## Arabidopsis thaliana NFYB2 (Nuclear transcription factor Y subunit B-2) [Q9FGJ3]

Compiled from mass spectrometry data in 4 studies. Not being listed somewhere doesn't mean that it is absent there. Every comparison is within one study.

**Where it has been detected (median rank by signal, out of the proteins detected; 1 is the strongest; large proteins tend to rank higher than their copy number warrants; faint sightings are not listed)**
* leaf: #1500 of 3500 (2 studies, 1100 to 1800)
* whole plant: #3800 of 7700 (2 studies, 3100 to 4400)

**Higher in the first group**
* nitrogen starvation vs control with nitrogen [Arabidopsis thaliana Col-0 plants]: 2.4× (n=4)
* nitrogen starvation vs control with nitrogen, in atg5 knockout [Arabidopsis thaliana plants]: 3.5× (n=4)
* nitrogen starvation vs control with nitrogen, in atg7 knockout [Arabidopsis thaliana plants]: 6.1× (n=4)
* nitrogen starvation vs control with nitrogen, in atg8 nine-gene mutant [Arabidopsis thaliana plants]: 3.5× (n=4)

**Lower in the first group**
* carbon starvation vs control with carbon [Arabidopsis thaliana Col-0 plants]: 1.7× (n=4)